Title: Schizosaccharomyces pombe SPAC343.06c, Phospholipid scramblase family protein C343.06c [Q9UT84]

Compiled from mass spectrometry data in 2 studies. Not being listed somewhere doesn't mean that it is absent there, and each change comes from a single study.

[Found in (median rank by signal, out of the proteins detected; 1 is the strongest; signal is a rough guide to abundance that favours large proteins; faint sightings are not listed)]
• cultured cells — rank 2400 of 3600 (1 study)

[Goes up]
• phosphate-free medium for 4 h vs before starvation [Schizosaccharomyces pombe whole-cell lysates]: 1.4×
• phosphate-free medium for 8 h vs before starvation [Schizosaccharomyces pombe whole-cell lysates]: 2×
• phosphate-free medium for 12 h vs before starvation [Schizosaccharomyces pombe whole-cell lysates]: 2.6×
• phosphate-free medium for 24 h vs before starvation [Schizosaccharomyces pombe whole-cell lysates]: 3.4×